Pleckstrin homology and RhoGEF domain containing G3 (Plekhg3) in Rattus norvegicus

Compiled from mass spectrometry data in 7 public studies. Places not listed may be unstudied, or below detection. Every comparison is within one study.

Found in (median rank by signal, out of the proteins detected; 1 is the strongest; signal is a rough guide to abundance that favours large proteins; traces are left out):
  kidney | #2800 of 7600 (2 studies, 2800 to 2900)
  heart primordium | #4600 of 7200 (1 study)
  INS-1E cells | #6500 of 10000 (1 study)

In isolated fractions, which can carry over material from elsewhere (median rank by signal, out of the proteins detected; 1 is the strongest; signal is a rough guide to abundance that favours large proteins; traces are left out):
  INS-1E cells, nucleus | #2400 of 9300 (1 study)

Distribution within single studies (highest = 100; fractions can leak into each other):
  fractions of INS-1E cells: nucleus 100, whole 11, cytoplasm 11, membranes 9

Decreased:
  neonatal rat ventricular myocytes in culture; Tbx18 transduction vs GFP transduction: 2.3x (n=5)

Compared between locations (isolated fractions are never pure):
  Rattus norvegicus INS-1E cells; nucleus vs total lysate: 8.2x higher (n=3)

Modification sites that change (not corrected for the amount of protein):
  S1151 phosphorylation (D3ZA21): kidney of Wistar rats; cyclosporine A (3 days) vs saline vehicle: 1.6x higher (n=4)
  S785 phosphorylation (D3ZA21): differentiated rat L6 myotubes; hyperosmotic stress vs untreated: 1.7x higher (n=3)
  S788 phosphorylation (D3ZA21): differentiated rat L6 myotubes; hyperosmotic stress vs untreated: 1.7x higher (n=3)